## PA14_44080, START domain-containing protein in Pseudomonas aeruginosa

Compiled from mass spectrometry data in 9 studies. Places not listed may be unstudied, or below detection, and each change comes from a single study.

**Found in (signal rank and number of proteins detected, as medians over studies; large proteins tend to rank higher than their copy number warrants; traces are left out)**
  pellicle biofilm; #210 of 1800 (1 study)
  cultured cells; #460 of 2500 (8 studies, middle half 310 to 660)

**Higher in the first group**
  6 h vs 1 h of growth [Pseudomonas aeruginosa PA14 liquid cultures]: 1.7-fold (n=4)

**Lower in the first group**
  3 h vs 1 h of growth [Pseudomonas aeruginosa PA14 liquid cultures]: 1.8-fold (n=4)